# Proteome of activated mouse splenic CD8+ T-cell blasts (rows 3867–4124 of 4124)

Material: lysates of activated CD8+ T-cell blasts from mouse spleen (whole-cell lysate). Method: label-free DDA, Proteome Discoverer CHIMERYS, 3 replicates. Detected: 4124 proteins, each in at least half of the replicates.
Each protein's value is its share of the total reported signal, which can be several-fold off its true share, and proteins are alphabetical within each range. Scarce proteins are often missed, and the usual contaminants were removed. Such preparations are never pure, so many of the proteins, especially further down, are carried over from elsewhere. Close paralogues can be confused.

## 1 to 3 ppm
{"gene": "Abhd10", "name": "Palmitoyl-protein thioesterase ABHD10, mitochondrial", "annotated in": "mitochondrion"}
{"gene": "Abhd12", "name": "Lysophosphatidylserine lipase ABHD12", "annotated in": "endoplasmic reticulum and mitochondrion"}
{"gene": "Abtb3", "name": "Ankyrin repeat- and BTB/POZ domain-containing protein 3", "annotated in": "membrane"}
{"gene": "Acbd6", "name": "Acyl-CoA-binding domain-containing protein 6", "annotated in": "cytoplasm and nucleus"}
{"gene": "Acp6", "name": "Lysophosphatidic acid phosphatase type 6", "annotated in": "mitochondrion"}
{"gene": "Actr5", "name": "Actin-related protein 5", "annotated in": "nucleus"}
{"gene": "Acyp1", "name": "Acylphosphatase-1", "annotated in": ""}
{"gene": "Adck1", "name": "AarF domain-containing protein kinase 1", "annotated in": "mitochondrion"}
{"gene": "Ado", "name": "2-aminoethanethiol dioxygenase", "annotated in": ""}
{"gene": "Akr1e2", "name": "1,5-anhydro-D-fructose reductase", "annotated in": "cytoplasm"}
{"gene": "Alg1", "name": "Chitobiosyldiphosphodolichol beta-mannosyltransferase", "annotated in": "endoplasmic reticulum"}
{"gene": "Anapc5", "name": "Anaphase-promoting complex subunit 5", "annotated in": "nucleus and cytoplasm"}
{"gene": "Ankmy2", "name": "Ankyrin repeat and MYND domain-containing protein 2", "annotated in": "cell projection and cilium"}
{"gene": "Arfrp1", "name": "ADP-ribosylation factor-related protein 1", "annotated in": "Golgi"}
{"gene": "Arhgap17", "name": "Rho GTPase-activating protein 17", "annotated in": "membrane and cytoplasm"}
{"gene": "Arhgap5", "name": "Rho GTPase-activating protein 5", "annotated in": "cytoplasm and cell membrane"}
{"gene": "Arhgef18", "name": "Rho guanine nucleotide exchange factor 18", "annotated in": "cytoplasm and cytoskeleton"}
{"gene": "Arl5a", "name": "ADP-ribosylation factor-like protein 5A", "annotated in": ""}
{"gene": "Armh3", "name": "Armadillo-like helical domain-containing protein 3", "annotated in": "Golgi and cytoplasm"}
{"gene": "Arrb1", "name": "Beta-arrestin-1", "annotated in": "cytoplasm and nucleus"}
{"gene": "Arxes2", "name": "Adipocyte-related X-chromosome expressed sequence 2", "annotated in": "endoplasmic reticulum"}
{"gene": "Asap1", "name": "Arf-GAP with SH3 domain, ANK repeat and PH domain-containing protein 1", "annotated in": "cytoplasm and membrane"}
{"gene": "Atg5", "name": "Autophagy protein 5", "annotated in": "cytoplasm and preautophagosomal structure membrane"}
{"gene": "Atp8b2", "name": "Phospholipid-transporting ATPase ID", "annotated in": "cell membrane and endoplasmic reticulum"}
{"gene": "Atr", "name": "Serine/threonine-protein kinase ATR", "annotated in": "nucleus and chromosome"}
{"gene": "B4galt5", "name": "Beta-1,4-galactosyltransferase 5", "annotated in": "Golgi"}
{"gene": "Bacc1", "name": "BPTF-associated chromatin complex component 1", "annotated in": "nucleus"}
{"gene": "Bcr", "name": "Breakpoint cluster region protein", "annotated in": "postsynaptic density and cell projection"}
{"gene": "Brcc3", "name": "Lys-63-specific deubiquitinase BRCC36", "annotated in": "nucleus and cytoplasm"}
{"gene": "Brd3", "name": "Bromodomain-containing protein 3", "annotated in": "nucleus and chromosome"}
{"gene": "Carmil2", "name": "Capping protein, Arp2/3 and myosin-I linker protein 2", "annotated in": "cytoplasm and cytoskeleton"}
{"gene": "Ccnh", "name": "Cyclin-H", "annotated in": "nucleus"}
{"gene": "Cd27", "name": "CD27 antigen", "annotated in": "cell membrane"}
{"gene": "Cd2bp2", "name": "CD2 antigen cytoplasmic tail-binding protein 2", "annotated in": "cytoplasm and nucleus"}
{"gene": "Cd80", "name": "T-lymphocyte activation antigen CD80", "annotated in": "cell membrane"}
{"gene": "Cdc123", "name": "Translation initiation factor eIF2 assembly protein", "annotated in": "cytoplasm"}
{"gene": "Cdkn2aip", "name": "CDKN2A-interacting protein", "annotated in": "nucleus and nucleoplasm"}
{"gene": "Cenpk", "name": "Centromere protein K", "annotated in": "nucleus and chromosome"}
{"gene": "Cep162", "name": "Centrosomal protein of 162 kDa", "annotated in": "cytoplasm and cytoskeleton"}
{"gene": "Cers5", "name": "Ceramide synthase 5", "annotated in": "endoplasmic reticulum"}
{"gene": "Chlsn", "name": "Cholesin", "annotated in": "secreted"}
{"gene": "Chmp5", "name": "Charged multivesicular body protein 5", "annotated in": "cytoplasm and cytosol"}
{"gene": "Chtf18", "name": "Chromosome transmission fidelity protein 18 homolog", "annotated in": "nucleus"}
{"gene": "Ciao1", "name": "Probable cytosolic iron-sulfur protein assembly protein CIAO1", "annotated in": "cytoplasm"}
{"gene": "Clta", "name": "Clathrin light chain A", "annotated in": "cytoplasmic vesicle membrane and membrane"}
{"gene": "Cmip", "name": "C-Maf-inducing protein", "annotated in": "nucleus and cytoplasm"}
{"gene": "Cnpy4", "name": "Protein canopy homolog 4", "annotated in": "secreted"}
{"gene": "Commd9", "name": "COMM domain-containing protein 9", "annotated in": "nucleus and cytoplasmic vesicle"}
{"gene": "Comtd1", "name": "Catechol O-methyltransferase domain-containing protein 1", "annotated in": "membrane"}
{"gene": "Cpt2", "name": "Carnitine O-palmitoyltransferase 2, mitochondrial", "annotated in": "mitochondrion"}
{"gene": "Crabp2", "name": "Cellular retinoic acid-binding protein 2", "annotated in": "cytoplasm and endoplasmic reticulum"}
{"gene": "Cryz", "name": "Quinone oxidoreductase", "annotated in": "cytoplasm"}
{"gene": "Cstf2t", "name": "Cleavage stimulation factor subunit 2 tau variant", "annotated in": "nucleus"}
{"gene": "Dcun1d3", "name": "DCN1-like protein 3", "annotated in": "cell membrane and cytoplasm"}
{"gene": "Dennd10", "name": "DENN domain-containing protein 10", "annotated in": "late endosome"}
{"gene": "Derpc", "name": "Decreased expression in renal and prostate cancer protein", "annotated in": "nucleus"}
{"gene": "Dgkd", "name": "Diacylglycerol kinase delta", "annotated in": "cell membrane and membrane"}
{"gene": "Dicer1", "name": "Endoribonuclease Dicer", "annotated in": "cytoplasm"}
{"gene": "Dnajc17", "name": "DnaJ homolog subfamily C member 17", "annotated in": "cytoplasm and nucleus"}
{"gene": "Dnph1", "name": "5-hydroxymethyl-dUMP N-hydrolase", "annotated in": "cytoplasm and nucleus"}
{"gene": "Dsp", "name": "Desmoplakin", "annotated in": "cell junction and desmosome"}
{"gene": "Dtd2", "name": "D-aminoacyl-tRNA deacylase 2", "annotated in": "cytoplasm"}
{"gene": "Dynlt1", "name": "Dynein light chain Tctex-type 1", "annotated in": "Golgi and cytoplasm"}
{"gene": "Eci2", "name": "Enoyl-CoA delta isomerase 2", "annotated in": "mitochondrion and peroxisome"}
{"gene": "Eloa", "name": "Elongin-A", "annotated in": "nucleus"}
{"gene": "Endog", "name": "Endonuclease G, mitochondrial", "annotated in": "mitochondrion"}
{"gene": "Ercc4", "name": "DNA repair endonuclease XPF", "annotated in": "nucleus and chromosome"}
{"gene": "Fadd", "name": "FAS-associated death domain protein", "annotated in": "cytoplasm"}
{"gene": "Fam193a", "name": "Protein FAM193A", "annotated in": ""}
{"gene": "Fcho1", "name": "F-BAR domain only protein 1", "annotated in": "membrane and clathrin-coated pit"}
{"gene": "Flad1", "name": "FAD synthase", "annotated in": "cytoplasm"}
{"gene": "Fn1", "name": "Fibronectin", "annotated in": "secreted and extracellular space"}
{"gene": "Fos", "name": "Protein c-Fos", "annotated in": "nucleus and endoplasmic reticulum"}
{"gene": "Frmd8", "name": "FERM domain-containing protein 8", "annotated in": "cytoplasm and cytosol"}
{"gene": "Ftsj1", "name": "tRNA (cytidine(32)/guanosine(34)-2'-O)-methyltransferase", "annotated in": "cytoplasm and nucleus"}
{"gene": "Fuca1", "name": "Tissue alpha-L-fucosidase", "annotated in": "lysosome"}
{"gene": "Gcdh", "name": "Glutaryl-CoA dehydrogenase, mitochondrial", "annotated in": "mitochondrion"}
{"gene": "Gga3", "name": "ADP-ribosylation factor-binding protein GGA3", "annotated in": "Golgi and endosome membrane"}
{"gene": "Gid8", "name": "Glucose-induced degradation protein 8 homolog", "annotated in": "cytoplasm and nucleus"}
{"gene": "Glmp", "name": "Glycosylated lysosomal membrane protein", "annotated in": "lysosome"}
{"gene": "Gnaq", "name": "Guanine nucleotide-binding protein G(q) subunit alpha", "annotated in": "cell membrane and Golgi"}
{"gene": "Gng12", "name": "Guanine nucleotide-binding protein G(I)/G(S)/G(O) subunit gamma-12", "annotated in": "cell membrane"}
{"gene": "Golga2", "name": "Golgin subfamily A member 2", "annotated in": "Golgi and endoplasmic reticulum"}
{"gene": "Gosr1", "name": "Golgi SNAP receptor complex member 1", "annotated in": "Golgi"}
{"gene": "Gpatch4", "name": "G patch domain-containing protein 4", "annotated in": ""}
{"gene": "Gpc6", "name": "Glypican-6", "annotated in": "cell membrane and secreted"}
{"gene": "Gpr174", "name": "Probable G-protein coupled receptor 174", "annotated in": "cell membrane"}
{"gene": "Grcc10", "name": "Protein C10", "annotated in": "cytoplasm"}
{"gene": "Gstz1", "name": "Maleylacetoacetate isomerase", "annotated in": "cytoplasm"}
{"gene": "Hbs1l", "name": "HBS1-like protein", "annotated in": "cytoplasm"}
{"gene": "Hdhd5", "name": "Haloacid dehalogenase-like hydrolase domain-containing 5", "annotated in": ""}
{"gene": "Helz", "name": "Probable helicase with zinc finger domain", "annotated in": "nucleus"}
{"gene": "Hkdc1", "name": "Hexokinase HKDC1", "annotated in": "cytoplasm and mitochondrion"}
{"gene": "Hmmr", "name": "Hyaluronan mediated motility receptor", "annotated in": "cell surface and cytoplasm"}
{"gene": "Hsdl1", "name": "Inactive hydroxysteroid dehydrogenase-like protein 1", "annotated in": "mitochondrion"}
{"gene": "Htt", "name": "Huntingtin", "annotated in": "cytoplasm and nucleus"}
{"gene": "Ifnar2", "name": "Interferon alpha/beta receptor 2", "annotated in": "cell membrane and secreted"}
{"gene": "Ikbkg", "name": "NF-kappa-B essential modulator", "annotated in": "cytoplasm and nucleus"}
{"gene": "Il17ra", "name": "Interleukin-17 receptor A", "annotated in": "cell membrane"}
{"gene": "Ino80", "name": "Chromatin-remodeling ATPase INO80", "annotated in": "cytoplasm and nucleus"}
{"gene": "Ints2", "name": "Integrator complex subunit 2", "annotated in": "nucleus and cytoplasm"}
{"gene": "Ireb2", "name": "Iron-responsive element-binding protein 2", "annotated in": "cytoplasm"}
{"gene": "Itm2b", "name": "Integral membrane protein 2B", "annotated in": "Golgi and cell membrane"}
{"gene": "Ivns1abp", "name": "Influenza virus NS1A-binding protein homolog", "annotated in": "cytoplasm and cytoskeleton"}
{"gene": "Kat8", "name": "Histone acetyltransferase KAT8", "annotated in": "nucleus and chromosome"}
{"gene": "Kdm5c", "name": "Lysine-specific demethylase 5C", "annotated in": "nucleus"}
{"gene": "Klhl9", "name": "Kelch-like protein 9", "annotated in": ""}
{"gene": "Lage3", "name": "EKC/KEOPS complex subunit Lage3", "annotated in": "cytoplasm and nucleus"}
{"gene": "Lamtor2", "name": "Ragulator complex protein LAMTOR2", "annotated in": "late endosome membrane and lysosome"}
{"gene": "Ldah", "name": "Lipid droplet-associated hydrolase", "annotated in": "lipid droplet and endoplasmic reticulum"}
{"gene": "Lias", "name": "Lipoyl synthase, mitochondrial", "annotated in": "mitochondrion"}
{"gene": "Llgl1", "name": "Lethal(2) giant larvae protein homolog 1", "annotated in": "early endosome membrane and Golgi"}
{"gene": "Llph", "name": "Protein LLP homolog", "annotated in": "nucleus and nucleolus"}
{"gene": "Lnx2", "name": "Ligand of Numb protein X 2", "annotated in": ""}
{"gene": "Man2c1", "name": "Alpha-mannosidase 2C1", "annotated in": "cytoplasm"}
{"gene": "Map3k4", "name": "Mitogen-activated protein kinase kinase kinase 4", "annotated in": "cytoplasm and perinuclear region"}
{"gene": "Map4k2", "name": "Mitogen-activated protein kinase kinase kinase kinase 2", "annotated in": "cytoplasm and basolateral cell membrane"}
{"gene": "Map7d1", "name": "MAP7 domain-containing protein 1", "annotated in": "cytoplasm and cytoskeleton"}
{"gene": "Mapk9", "name": "Mitogen-activated protein kinase 9", "annotated in": "cytoplasm and nucleus"}
{"gene": "Mapkap1", "name": "Target of rapamycin complex 2 subunit MAPKAP1", "annotated in": "cell membrane and endoplasmic reticulum"}
{"gene": "Mecp2", "name": "Methyl-CpG-binding protein 2", "annotated in": "nucleus"}
{"gene": "Med20", "name": "Mediator of RNA polymerase II transcription subunit 20", "annotated in": "nucleus"}
{"gene": "Med23", "name": "Mediator of RNA polymerase II transcription subunit 23", "annotated in": "nucleus"}
{"gene": "Med24", "name": "Mediator of RNA polymerase II transcription subunit 24", "annotated in": "nucleus"}
{"gene": "Mfn2", "name": "Mitofusin-2", "annotated in": "mitochondrion"}
{"gene": "Mfsd10", "name": "Major facilitator superfamily domain-containing protein 10", "annotated in": "nucleus and cell membrane"}
{"gene": "Mga", "name": "MAX gene-associated protein", "annotated in": "nucleus"}
{"gene": "Micall1", "name": "MICAL-like protein 1", "annotated in": "recycling endosome membrane and late endosome membrane"}
{"gene": "Micall2", "name": "MICAL-like protein 2", "annotated in": "cell membrane and cell junction"}
{"gene": "Mink1", "name": "Misshapen-like kinase 1", "annotated in": "cytoplasm and postsynaptic density"}
{"gene": "Mis12", "name": "Protein MIS12 homolog", "annotated in": "chromosome and centromere"}
{"gene": "Mpp2", "name": "MAGUK p55 subfamily member 2", "annotated in": "cell projection and dendrite"}
{"gene": "Mrpl51", "name": "Large ribosomal subunit protein mL51", "annotated in": "mitochondrion"}
{"gene": "Mug2", "name": "Murinoglobulin-2", "annotated in": "secreted"}
{"gene": "Myd88", "name": "Myeloid differentiation primary response protein MyD88", "annotated in": "cytoplasm and nucleus"}
{"gene": "Naa35", "name": "N-alpha-acetyltransferase 35, NatC auxiliary subunit", "annotated in": "cytoplasm"}
{"gene": "Nab1", "name": "NGFI-A-binding protein 1", "annotated in": "nucleus"}
{"gene": "Ndrg2", "name": "Protein NDRG2", "annotated in": "cytoplasm and perinuclear region"}
{"gene": "Ndufa6", "name": "NADH dehydrogenase [ubiquinone] 1 alpha subcomplex subunit 6", "annotated in": "mitochondrion"}
{"gene": "Nrde2", "name": "Nuclear exosome regulator NRDE2", "annotated in": "nucleus and nucleolus"}
{"gene": "Nudt13", "name": "NAD(P)H pyrophosphatase NUDT13, mitochondrial", "annotated in": "mitochondrion"}
{"gene": "Nxt1", "name": "NTF2-related export protein 1", "annotated in": "nucleus and cytoplasm"}
{"gene": "Osbpl11", "name": "Oxysterol-binding protein-related protein 11", "annotated in": "late endosome membrane and Golgi"}
{"gene": "Otud7b", "name": "OTU domain-containing protein 7B", "annotated in": "cytoplasm and nucleus"}
{"gene": "Pak6", "name": "Serine/threonine-protein kinase PAK 6", "annotated in": "cytoplasm and nucleus"}
{"gene": "Papolg", "name": "Poly(A) polymerase gamma", "annotated in": "nucleus"}
{"gene": "Parp10", "name": "Protein mono-ADP-ribosyltransferase PARP10", "annotated in": "cytoplasm and nucleus"}
{"gene": "Pdcd4", "name": "Programmed cell death protein 4", "annotated in": "nucleus and cytoplasm"}
{"gene": "Pdcl", "name": "Phosducin-like protein", "annotated in": "cell projection and cilium"}
{"gene": "Pdp1", "name": "[Pyruvate dehydrogenase [acetyl-transferring]]-phosphatase 1, mitochondrial", "annotated in": "mitochondrion"}
{"gene": "Phf2", "name": "Lysine-specific demethylase PHF2", "annotated in": "nucleus and nucleolus"}
{"gene": "Pip4k2b", "name": "Phosphatidylinositol 5-phosphate 4-kinase type-2 beta", "annotated in": "endoplasmic reticulum and cell membrane"}
{"gene": "Pip5k1a", "name": "Phosphatidylinositol 4-phosphate 5-kinase type-1 alpha", "annotated in": "cell membrane and cytoplasm"}
{"gene": "Plac8", "name": "Placenta-specific gene 8 protein", "annotated in": ""}
{"gene": "Plekhm1", "name": "Pleckstrin homology domain-containing family M member 1", "annotated in": "autolysosome membrane and endosome membrane"}
{"gene": "Ppcs", "name": "Phosphopantothenate--cysteine ligase", "annotated in": ""}
{"gene": "Ppfia2", "name": "Liprin-alpha-2", "annotated in": "cytoplasm and cell surface"}
{"gene": "Ppp1r14b", "name": "Protein phosphatase 1 regulatory subunit 14B", "annotated in": "cytoplasm"}
{"gene": "Ppp4r3b", "name": "Serine/threonine-protein phosphatase 4 regulatory subunit 3B", "annotated in": "cytoplasm and cytoskeleton"}
{"gene": "Prune1", "name": "Exopolyphosphatase PRUNE1", "annotated in": "cytoplasm and nucleus"}
{"gene": "Psme3ip1", "name": "PSME3-interacting protein", "annotated in": "nucleus"}
{"gene": "Psme4", "name": "Proteasome activator complex subunit 4", "annotated in": "cytoplasm and cytosol"}
{"gene": "Pts", "name": "6-pyruvoyl tetrahydrobiopterin synthase", "annotated in": ""}
{"gene": "Pus10", "name": "tRNA pseudouridine synthase Pus10", "annotated in": "nucleus and cytoplasm"}
{"gene": "Rab32", "name": "Ras-related protein Rab-32", "annotated in": "mitochondrion and cytoplasmic vesicle"}
{"gene": "Rab37", "name": "Ras-related protein Rab-37", "annotated in": "cytoplasmic vesicle and cell projection"}
{"gene": "Rab5b", "name": "Ras-related protein Rab-5B", "annotated in": "cell membrane and early endosome membrane"}
{"gene": "Rabl3", "name": "Rab-like protein 3", "annotated in": ""}
{"gene": "Ralb", "name": "Ras-related protein Ral-B", "annotated in": "cell membrane and midbody"}
{"gene": "Rcbtb1", "name": "RCC1 and BTB domain-containing protein 1", "annotated in": "nucleus"}
{"gene": "Rgcc", "name": "Regulator of cell cycle RGCC", "annotated in": "cytoplasm and nucleus"}
{"gene": "Rhbdf2", "name": "Inactive rhomboid protein 2", "annotated in": "endoplasmic reticulum"}
{"gene": "Riok3", "name": "Serine/threonine-protein kinase RIO3", "annotated in": "cytoplasm"}
{"gene": "Ripk2", "name": "Receptor-interacting serine/threonine-protein kinase 2", "annotated in": "cytoplasm and cell membrane"}
{"gene": "Rmnd5a", "name": "E3 ubiquitin-protein ligase RMND5A", "annotated in": "nucleus and nucleoplasm"}
{"gene": "Rnaseh2c", "name": "Ribonuclease H2 subunit C", "annotated in": "nucleus"}
{"gene": "Rpe", "name": "Ribulose-phosphate 3-epimerase", "annotated in": ""}
{"gene": "Scyl3", "name": "Protein-associating with the carboxyl-terminal domain of ezrin", "annotated in": "cytoplasm and Golgi"}
{"gene": "Sec14l1", "name": "SEC14-like protein 1", "annotated in": "cytoplasm and Golgi"}
{"gene": "Senp7", "name": "Sentrin-specific protease 7", "annotated in": "cytoplasm"}
{"gene": "Sgo1", "name": "Shugoshin 1", "annotated in": "nucleus and chromosome"}
{"gene": "Sh3glb2", "name": "Endophilin-B2", "annotated in": "cytoplasm"}
{"gene": "Shq1", "name": "Protein SHQ1 homolog", "annotated in": "cytoplasm and cytosol"}
{"gene": "Slamf6", "name": "SLAM family member 6", "annotated in": "cell membrane"}
{"gene": "Slc12a4", "name": "Solute carrier family 12 member 4", "annotated in": "cell membrane"}
{"gene": "Slc25a10", "name": "Mitochondrial dicarboxylate carrier", "annotated in": "mitochondrion"}
{"gene": "Slc30a5", "name": "Proton-coupled zinc antiporter SLC30A5", "annotated in": "Golgi and cytoplasmic vesicle"}
{"gene": "Slc31a1", "name": "High affinity copper uptake protein 1", "annotated in": "cell membrane and early endosome membrane"}
{"gene": "Slc44a1", "name": "Choline transporter-like protein 1", "annotated in": "cell membrane and mitochondrion"}
{"gene": "Slc6a9", "name": "Sodium- and chloride-dependent glycine transporter 1", "annotated in": "cell membrane"}
{"gene": "Smarcad1", "name": "SWI/SNF-related matrix-associated actin-dependent regulator of chromatin subfamily A containing DEAD/H box 1", "annotated in": "nucleus and chromosome"}
{"gene": "Spryd7", "name": "SPRY domain-containing protein 7", "annotated in": ""}
{"gene": "Sqle", "name": "Squalene monooxygenase", "annotated in": "microsome membrane and endoplasmic reticulum"}
{"gene": "Srxn1", "name": "Sulfiredoxin-1", "annotated in": "cytoplasm"}
{"gene": "Stat2", "name": "Signal transducer and activator of transcription 2", "annotated in": "cytoplasm and nucleus"}
{"gene": "Stk38l", "name": "Serine/threonine-protein kinase 38-like", "annotated in": "cytoplasm and cytoskeleton"}
{"gene": "Strip1", "name": "Striatin-interacting protein 1", "annotated in": "cytoplasm"}
{"gene": "Strn3", "name": "Striatin-3", "annotated in": "cytoplasm and membrane"}
{"gene": "Stx16", "name": "Syntaxin-16", "annotated in": "Golgi"}
{"gene": "Syf2", "name": "Pre-mRNA-splicing factor SYF2", "annotated in": "nucleus"}
{"gene": "Tab1", "name": "TGF-beta-activated kinase 1 and MAP3K7-binding protein 1", "annotated in": "cytoplasm and cytosol"}
{"gene": "Tatdn3", "name": "Putative deoxyribonuclease TATDN3", "annotated in": "nucleus"}
{"gene": "Tbc1d5", "name": "TBC1 domain family member 5", "annotated in": "endosome membrane and cytoplasmic vesicle"}
{"gene": "Tent4b", "name": "Terminal nucleotidyltransferase 4B", "annotated in": "nucleus and nucleolus"}
{"gene": "Terf1", "name": "Telomeric repeat-binding factor 1", "annotated in": "nucleus and chromosome"}
{"gene": "Tex264", "name": "Testis-expressed protein 264 homolog", "annotated in": "endoplasmic reticulum and cytoplasmic vesicle"}
{"gene": "Tigar", "name": "Fructose-2,6-bisphosphatase TIGAR", "annotated in": "cytoplasm and nucleus"}
{"gene": "Tmem11", "name": "Transmembrane protein 11, mitochondrial", "annotated in": "mitochondrion"}
{"gene": "Tmem115", "name": "Transmembrane protein 115", "annotated in": "Golgi"}
{"gene": "Tmem167a", "name": "Protein kish-A", "annotated in": "Golgi"}
{"gene": "Tmem9b", "name": "Transmembrane protein 9B", "annotated in": "lysosome and early endosome membrane"}
{"gene": "Tor1b", "name": "Torsin-1B", "annotated in": "endoplasmic reticulum and nucleus"}
{"gene": "Tox4", "name": "TOX high mobility group box family member 4", "annotated in": "nucleus and chromosome"}
{"gene": "Tprg1l", "name": "Tumor protein p63-regulated gene 1-like protein", "annotated in": "cytoplasmic vesicle and secretory vesicle"}
{"gene": "Trappc12", "name": "Trafficking protein particle complex subunit 12", "annotated in": "endoplasmic reticulum and nucleus"}
{"gene": "Trappc13", "name": "Trafficking protein particle complex subunit 13", "annotated in": ""}
{"gene": "Trappc6b", "name": "Trafficking protein particle complex subunit 6B", "annotated in": "Golgi and endoplasmic reticulum"}
{"gene": "Trim14", "name": "Tripartite motif-containing protein 14", "annotated in": "mitochondrion and cytoplasmic vesicle"}
{"gene": "Trim16", "name": "Tripartite motif-containing protein 16", "annotated in": "cytoplasm"}
{"gene": "Ttc33", "name": "Tetratricopeptide repeat protein 33", "annotated in": ""}
{"gene": "Ubash3b", "name": "Ubiquitin-associated and SH3 domain-containing protein B", "annotated in": "cytoplasm and nucleus"}
{"gene": "Ube4a", "name": "Ubiquitin conjugation factor E4 A", "annotated in": "cytoplasm"}
{"gene": "Ubr1", "name": "E3 ubiquitin-protein ligase UBR1", "annotated in": "cytoplasm and cytosol"}
{"gene": "Ugdh", "name": "UDP-glucose 6-dehydrogenase", "annotated in": ""}
{"gene": "Usp28", "name": "Ubiquitin carboxyl-terminal hydrolase 28", "annotated in": "nucleus and nucleoplasm"}
{"gene": "Usp9y", "name": "Ubiquitin carboxyl-terminal hydrolase 9Y", "annotated in": ""}
{"gene": "Utp23", "name": "rRNA-processing protein UTP23 homolog", "annotated in": "nucleus and nucleolus"}
{"gene": "Uxt", "name": "Protein UXT", "annotated in": "cytoplasm and nucleus"}
{"gene": "Vma12", "name": "Vacuolar ATPase assembly protein VMA12", "annotated in": "cytoplasmic vesicle and copi-coated vesicle membrane"}
{"gene": "Vmp1", "name": "Vacuole membrane protein 1", "annotated in": "endoplasmic reticulum and cell membrane"}
{"gene": "Vps13a", "name": "Intermembrane lipid transfer protein VPS13A", "annotated in": "mitochondrion and endoplasmic reticulum"}
{"gene": "Washc1", "name": "WASH complex subunit 1", "annotated in": "early endosome membrane and recycling endosome membrane"}
{"gene": "Xrcc1", "name": "DNA repair protein XRCC1", "annotated in": "nucleus and chromosome"}
{"gene": "Yipf3", "name": "Protein YIPF3", "annotated in": "cell membrane and Golgi"}
{"gene": "Ythdf1", "name": "YTH domain-containing family protein 1", "annotated in": "cytoplasm and p-body"}
{"gene": "Zbtb7a", "name": "Zinc finger and BTB domain-containing protein 7A", "annotated in": "nucleus"}
{"gene": "Zdhhc8", "name": "Palmitoyltransferase ZDHHC8", "annotated in": "Golgi and mitochondrion"}
{"gene": "Znf512", "name": "Zinc finger protein 512", "annotated in": "nucleus"}

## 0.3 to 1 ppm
{"gene": "Alkbh6", "name": "Probable RNA/DNA demethylase ALKBH6", "annotated in": "cytoplasm and nucleus"}
{"gene": "Atp5if1", "name": "ATPase inhibitor, mitochondrial", "annotated in": "mitochondrion"}
{"gene": "Churc1", "name": "Protein Churchill", "annotated in": ""}
{"gene": "Clptm1l", "name": "Lipid scramblase CLPTM1L", "annotated in": "endoplasmic reticulum"}
{"gene": "Gaa", "name": "Lysosomal alpha-glucosidase", "annotated in": "lysosome"}
{"gene": "Galt", "name": "Galactose-1-phosphate uridylyltransferase", "annotated in": ""}
{"gene": "Haao", "name": "3-hydroxyanthranilate 3,4-dioxygenase", "annotated in": "cytoplasm and cytosol"}
{"gene": "Hacd2", "name": "Very-long-chain (3R)-3-hydroxyacyl-CoA dehydratase 2", "annotated in": "endoplasmic reticulum"}
{"gene": "Ilvbl", "name": "2-hydroxyacyl-CoA lyase 2", "annotated in": "endoplasmic reticulum"}
{"gene": "Lrrc41", "name": "Leucine-rich repeat-containing protein 41", "annotated in": ""}
{"gene": "Myo1e", "name": "Unconventional myosin-Ie", "annotated in": "cytoplasm and cell junction"}
{"gene": "Parp3", "name": "Protein mono-ADP-ribosyltransferase PARP3", "annotated in": "nucleus and chromosome"}
{"gene": "Rabgap1", "name": "Rab GTPase-activating protein 1", "annotated in": "cytoplasm and cytosol"}
{"gene": "Retreg2", "name": "Reticulophagy regulator 2", "annotated in": "endoplasmic reticulum"}
{"gene": "Sil1", "name": "Nucleotide exchange factor SIL1", "annotated in": "endoplasmic reticulum"}
{"gene": "Srpk2", "name": "SRSF protein kinase 2", "annotated in": "cytoplasm and nucleus"}
{"gene": "Traf3ip3", "name": "TRAF3-interacting JNK-activating modulator", "annotated in": "cell membrane and Golgi"}
{"gene": "Usp1", "name": "Ubiquitin carboxyl-terminal hydrolase 1", "annotated in": "nucleus"}
{"gene": "Znf281", "name": "Zinc finger protein 281", "annotated in": "nucleus"}

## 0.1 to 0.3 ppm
{"gene name": "Aptx", "name": "Aprataxin", "annotated in": "nucleus and nucleoplasm"}